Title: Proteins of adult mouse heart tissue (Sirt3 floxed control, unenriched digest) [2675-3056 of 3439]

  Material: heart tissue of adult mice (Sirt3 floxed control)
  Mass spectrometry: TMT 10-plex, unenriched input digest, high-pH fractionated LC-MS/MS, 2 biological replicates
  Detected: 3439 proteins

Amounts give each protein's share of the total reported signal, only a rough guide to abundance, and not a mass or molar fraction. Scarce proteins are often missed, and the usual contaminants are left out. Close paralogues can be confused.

Fkbp5: 18 ppm; Kpna4: 18 ppm; Tbc1d9b/Ndufa2: 18 ppm; Nop58: 18 ppm; Cyp4b1: 18 ppm; Ggt5: 18 ppm; Pnpo: 18 ppm; Ttll12: 18 ppm; Pdp2: 18 ppm; Timm22: 18 ppm; Gpld1: 18 ppm; Emc9: 18 ppm; Elmod2: 18 ppm; Nme3: 18 ppm; Prpf6: 18 ppm; Pnpla8: 18 ppm; Otud4: 18 ppm; Git1: 18 ppm; Rabgap1l/Lpl: 18 ppm; Add1: 18 ppm; Armc10: 18 ppm; Q91WE4 (UPF0729 protein C18orf32 homolog): 18 ppm; Galt: 18 ppm; Anp32e: 18 ppm.
Srrm2: 18 ppm; Epn3: 18 ppm; Enpep: 18 ppm; Iigp1: 17 ppm; Pter: 17 ppm; Polr2b: 17 ppm; mt-Nd3: 17 ppm; Armt1: 17 ppm; Il1rap: 17 ppm; Sae1: 17 ppm; Ablim3: 17 ppm; Tmem30a: 17 ppm; Lamtor2: 17 ppm; Cavin3: 17 ppm; Arih2: 17 ppm; Aven: 17 ppm; Ube2z: 17 ppm; Oga: 17 ppm; Gm29609: 17 ppm; Maoa: 17 ppm; Srp14: 17 ppm; Hip1: 17 ppm; Akr1c14: 17 ppm; Gimap3: 17 ppm.
Taok1/Rilpl1: 17 ppm; Bnip1: 17 ppm; Sdhaf1: 17 ppm; Mrpl42: 17 ppm; Mob2: 17 ppm; Arhgap17: 17 ppm; Tppp: 17 ppm; Pitpnc1: 17 ppm; Fdx2: 17 ppm; 0610012G03Rik: 17 ppm; Cox6a1: 17 ppm; Rragc: 17 ppm; Neb: 17 ppm; Mybphl: 17 ppm; Ap3m1: 17 ppm; Sf1: 17 ppm; Dnajc25: 17 ppm; Impa2: 17 ppm; Tmem63b: 16 ppm; Scamp3: 16 ppm; Dennd1a: 16 ppm; Agpat2: 16 ppm; Wnk1: 16 ppm; Niban2: 16 ppm.
Pea15: 16 ppm; Ddx3x: 16 ppm; Cryzl1: 16 ppm; Cd55: 16 ppm; Bola2: 16 ppm; Rilpl1: 16 ppm; Ly6a: 16 ppm; Pgam5: 16 ppm; Ptcd1: 16 ppm; Mrps24: 16 ppm; Uba5: 16 ppm; Fam98a: 16 ppm; Smpd2: 16 ppm; Galk2: 16 ppm; Rsl1d1: 16 ppm; Fam185a: 16 ppm; Tns2: 16 ppm; Sec24b: 16 ppm; Timm17a: 16 ppm; Mtatp6: 16 ppm; Prkcd: 16 ppm; Lrrc10: 16 ppm; Nt5c3b: 16 ppm; Txnrd3: 16 ppm.
Smc3: 16 ppm; Anks1: 16 ppm; Lsmem1: 16 ppm; Asah1: 16 ppm; Fubp3: 16 ppm; Gna13: 16 ppm; Pcm1: 16 ppm; Gm4788: 16 ppm; Lima1: 16 ppm; Camk2a: 16 ppm; Pex3: 16 ppm; Zfr: 16 ppm; Tapbp: 16 ppm; Csnk1a1: 16 ppm; Gpihbp1: 16 ppm; Thnsl1: 16 ppm; Sdsl: 16 ppm; Sap18b: 15 ppm; Pnn: 15 ppm; Hpcal1: 15 ppm; Srrt: 15 ppm; Sult1a1: 15 ppm; Clcn7: 15 ppm; Dnajb11: 15 ppm.
Tom1l1: 15 ppm; Sfxn3: 15 ppm; Lipt2: 15 ppm; Ankrd17: 15 ppm; Slc44a2: 15 ppm; Gapvd1: 15 ppm; Vwf: 15 ppm; Dpp9: 15 ppm; Tm9sf4: 15 ppm; Q91V76 (Ester hydrolase C11orf54 homolog): 15 ppm; Gfer: 15 ppm; Bag6: 15 ppm; Gucy1b1: 15 ppm; Nrbp1: 15 ppm; Npc2: 15 ppm; Mettl26: 15 ppm; Lrrc57: 15 ppm; Eif2s3y: 15 ppm; Mtg1: 15 ppm; Sik3: 15 ppm; Trmt112: 15 ppm; Grb14: 15 ppm; Azgp1: 15 ppm; Eif2b2: 15 ppm.
Ate1: 15 ppm; Mrps2: 14 ppm; Timm29: 14 ppm; Emd: 14 ppm; F11r: 14 ppm; Lmod3: 14 ppm; Saa2: 14 ppm; Cd163: 14 ppm; Lsm2: 14 ppm; Rragb: 14 ppm; Prpf31: 14 ppm; Ralgapb: 14 ppm; Igha: 14 ppm; Fadd: 14 ppm; Slc25a10: 14 ppm; Scamp1: 14 ppm; Hspa12a: 14 ppm; Smpd1: 14 ppm; Gbp9: 14 ppm; Alpk3: 14 ppm; Tcaim: 14 ppm; Carm1: 14 ppm; Rapgef1: 14 ppm; Srp19: 14 ppm.
Gnaq: 14 ppm; Odr4: 14 ppm; Snap47: 14 ppm; Ppox: 14 ppm; Pir: 14 ppm; Pex14: 14 ppm; Saa1/Saa2: 14 ppm; Aars2: 14 ppm; Srp68: 14 ppm; Ca14: 14 ppm; Slfn5: 14 ppm; Gphn: 14 ppm; Txnip: 14 ppm; Abhd6: 13 ppm; Snu13: 13 ppm; Tmem201: 13 ppm; Fbln2: 13 ppm; Emc8: 13 ppm; Fcgrt: 13 ppm; Rabac1: 13 ppm; Sart3: 13 ppm; Hexa: 13 ppm; Pts: 13 ppm; Mpv17: 13 ppm.
Steap3: 13 ppm; Arhgef7: 13 ppm; Mto1: 13 ppm; Fnbp1: 13 ppm; Itsn1: 13 ppm; Hacl1: 13 ppm; Caskin2/Lsm7: 13 ppm; Abi3bp: 13 ppm; Mtus1: 13 ppm; Man2c1: 13 ppm; Tprg1l: 13 ppm; Ifit2: 13 ppm; Ranbp3: 13 ppm; Eef1akmt1: 13 ppm; Supt5h: 13 ppm; Golgb1: 13 ppm; Eif4e3: 13 ppm; Trip6: 13 ppm; Thbs1: 13 ppm; Mocs1: 13 ppm; Sco2: 13 ppm; Trappc5: 13 ppm; Chchd5: 13 ppm; Stk10/Slk: 13 ppm.
Cfp: 13 ppm; Arpin: 13 ppm; Pctp: 12 ppm; Eif6: 12 ppm; Cdc42bpb: 12 ppm; Uba6: 12 ppm; Atp13a1: 12 ppm; Gba1: 12 ppm; Dhx30: 12 ppm; Rmnd1: 12 ppm; Psmg2: 12 ppm; Wasf2: 12 ppm; Snrpb2/Snrpa: 12 ppm; Mpp7: 12 ppm; Rcn3: 12 ppm; Cd300lg: 12 ppm; Thtpa: 12 ppm; Faf1: 12 ppm; Gbp7: 12 ppm; Saa4: 12 ppm; Ccs: 12 ppm; Jagn1: 12 ppm; Stat1: 12 ppm; Wars2: 12 ppm.
Clec3b: 12 ppm; Pds5b: 12 ppm; Ppp2r5c: 12 ppm; Lpin1: 12 ppm; Mlf2: 12 ppm; Eps15l1: 12 ppm; Klhl31: 12 ppm; Cuedc2: 12 ppm; Ssr3: 12 ppm; Col5a2: 12 ppm; Pde12: 12 ppm; Neurl2: 12 ppm; Rbx1: 12 ppm; Dnajb2: 12 ppm; Lsm7: 12 ppm; Kifbp: 11 ppm; Atp6v1f: 11 ppm; Erap1: 11 ppm; Mboat7: 11 ppm; Numb: 11 ppm; Cfdp1: 11 ppm; Lmf1: 11 ppm; Chd4: 11 ppm; Rnf14: 11 ppm.
Cd34: 11 ppm; Cmc2: 11 ppm; Washc2: 11 ppm; Lyrm2: 11 ppm; Rpia: 11 ppm; Nup37: 11 ppm; RtcA: 11 ppm; Usp28: 11 ppm; Mta2: 11 ppm; Bud31: 11 ppm; Galns: 11 ppm; Hmgn3: 11 ppm; Mthfsl: 11 ppm; Ncln: 11 ppm; Mindy1: 11 ppm; Rnf121: 11 ppm; Snx1: 11 ppm; Akap9/Flnc: 11 ppm; Afap1l1: 11 ppm; Fmc1: 11 ppm; Igfbp7: 11 ppm; Magt1: 11 ppm; Lamtor5: 11 ppm; Aip: 11 ppm.
Myo1d: 11 ppm; Nup155: 11 ppm; CEFIP: 11 ppm; Tcp11l2: 11 ppm; Cygb: 11 ppm; Dmxl2: 11 ppm; Gaa: 11 ppm; Pgpep1: 11 ppm; Ctsl: 11 ppm; Mmrn2: 11 ppm; Nudt5: 11 ppm; Pdlim3: 11 ppm; Mob1b: 10 ppm; Niban1: 10 ppm; Eri3: 10 ppm; Lgalsl: 10 ppm; Sgpl1: 10 ppm; Hacd1: 10 ppm; Slc25a40: 10 ppm; Cox20: 10 ppm; Usp39: 10 ppm; Ogfr: 10 ppm; Ilvbl: 10 ppm; Col5a3: 10 ppm.
Scn5a: 10 ppm; Abcf3: 10 ppm; Itgav: 10 ppm; Lrrc47: 10 ppm; Foxred1: 10 ppm; Rpe: 10 ppm; Stx17: 10 ppm; Lonp2: 10 ppm; Eif4g3: 10 ppm; Tsc22d4: 10 ppm; Commd6: 10 ppm; Ubqln4/Ubqln1: 9.9 ppm; Sync: 9.9 ppm; Angel2: 9.9 ppm; Dmpk/Nes: 9.9 ppm; Mast2: 9.9 ppm; Wdr26: 9.9 ppm; Nfkb1: 9.9 ppm; Pex6: 9.8 ppm; Nup85: 9.7 ppm; Igkv6-13: 9.7 ppm; Capn7: 9.7 ppm; Aox1: 9.7 ppm; Eif2b5: 9.7 ppm.
Ldah: 9.7 ppm; Rp2: 9.6 ppm; Icam2: 9.6 ppm; Nt5m: 9.6 ppm; Carhsp1: 9.6 ppm; Rnaset2b: 9.6 ppm; Pycr3: 9.6 ppm; Stag1: 9.6 ppm; Shroom4: 9.5 ppm; Slc20a2: 9.5 ppm; Ppp1r13l: 9.5 ppm; Lsm14a: 9.5 ppm; Ccdc167: 9.5 ppm; Scly: 9.5 ppm; Dctpp1: 9.4 ppm; Prkch/Prkd1: 9.4 ppm; Dcaf8: 9.4 ppm; Strn4/Strn3/Strn: 9.4 ppm; Slc12a4: 9.4 ppm; Syne2: 9.3 ppm; Crot: 9.3 ppm; Vps18: 9.3 ppm; Dnajb5: 9.2 ppm; Vps28: 9.2 ppm.
Parp3: 9.2 ppm; Babam2: 9.2 ppm; Sirt4: 9.2 ppm; Rprd1b: 9.2 ppm; Sf3a1: 9.2 ppm; Map7: 9.1 ppm; Fam20b: 9.1 ppm; Pkn1/Stxbp1: 9 ppm; Coro7: 9 ppm; Yes1/Fyn: 9 ppm; Ppp1r11: 8.9 ppm; Cyfip1: 8.9 ppm; Eln: 8.9 ppm; Q5EBG8 (Uncharacterized protein C1orf50 homolog): 8.9 ppm; Tubb6: 8.8 ppm; Cd44: 8.8 ppm; Pdzd8: 8.8 ppm; Sltm: 8.8 ppm; Kpna1/Kpna6: 8.8 ppm; Trappc8: 8.8 ppm; C4bpa: 8.8 ppm; Tnfaip8: 8.7 ppm.